**AHNAK – AHNAK nucleoprotein, Bos taurus**

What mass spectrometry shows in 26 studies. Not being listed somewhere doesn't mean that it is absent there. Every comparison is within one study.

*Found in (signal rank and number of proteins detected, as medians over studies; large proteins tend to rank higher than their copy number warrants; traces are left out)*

- MDBK cells  #3 of 3100 (1 study)
- MDBK cells (Bos taurus with Caprine alphaherpesvirus 1)  #3 of 3100 (1 study)
- rumen epithelium  #3 of 3000 (1 study)
- testis  #4 of 4400 (1 study)
- endometrial epithelial cells  #5 of 1700 (1 study)
- arcuate nucleus  #9 of 4300 (1 study)
- blastocyst  #10 of 2200 (2 studies, 3 to 18)
- anterior pituitary  #35 of 3800 (1 study)
- corpus luteum  #33 of 1700 (1 study)
- kidney  #80 of 5200 (1 study)
- skeletal muscle  #110 of 940 (1 study)
- myoblasts  #290 of 4800 (1 study)
- longissimus thoracis muscle  #110 of 600 (1 study)
- granulosa cells  #280 of 4100 (1 study)
- peripheral blood lymphocytes  #240 of 1900 (1 study)
- milk (Bos mutus with Bos taurus)  #190 of 410 (1 study)
- milk  #240 of 410 (1 study)
- embryo  #500 of 1700 (1 study)
- cumulus cells  #830 of 2100 (1 study)

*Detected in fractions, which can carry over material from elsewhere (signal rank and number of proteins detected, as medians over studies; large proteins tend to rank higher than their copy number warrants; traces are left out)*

- BL20 cells, extracellular vesicles (Bos taurus with Theileria annulata)  #18 of 810 (1 study)
- lens cortex, insoluble fraction  #31 of 1200 (1 study)
- lens cortex, soluble fraction  #56 of 710 (1 study)
- oviduct, decellularized extracellular matrix  #110 of 2500 (1 study)
- endometrium, decellularized extracellular matrix  #100 of 1900 (1 study)
- ovarian cortex, decellularized extracellular matrix  #120 of 1900 (1 study)
- ovarian medulla, decellularized extracellular matrix  #150 of 2200 (1 study)
- uterine fluid, extracellular vesicles  #170 of 1600 (2 studies, 44 to 290)
- bone, guanidine HCl extract  #180 of 620 (1 study)
- heart, mitochondria  #580 of 3500 (1 study)
- rod outer segments, membranes  #820 of 2900 (1 study)

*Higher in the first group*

- pools of 4 in vivo-developed embryos from Holstein donor cows | blastocyst vs 8-12 cell stage | 65-fold (n=4)
- primary bovine myoblast lines derived from skeletal muscle and expanded in culture | conventional differentiation medium vs undifferentiated myoblasts in myoblast medium | 2.3-fold (n=2)

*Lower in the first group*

- peripheral blood lymphocytes of cows whose calves had bovine neonatal pancytopenia (immune deviant phenotype) | pokeweed mitogen (48 h) vs unstimulated, in BNP immune deviant cows | 2.1-fold (n=2)

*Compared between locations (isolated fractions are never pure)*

- insoluble fraction of lens cortex fiber cells from bovine lenses | outer cortex region 1 vs outer cortex region 2 | 1.6-fold higher (n=4)
- soluble fraction of lens cortex fiber cells from bovine lenses | outer cortex region 1 vs outer cortex region 2 | 1.9-fold higher (n=4)
- insoluble fraction of lens cortex fiber cells from bovine lenses | outer cortex region 2 vs inner cortex | 20-fold higher (n=4)
- soluble fraction of lens cortex fiber cells from bovine lenses | outer cortex region 2 vs inner cortex | 210-fold higher (n=4)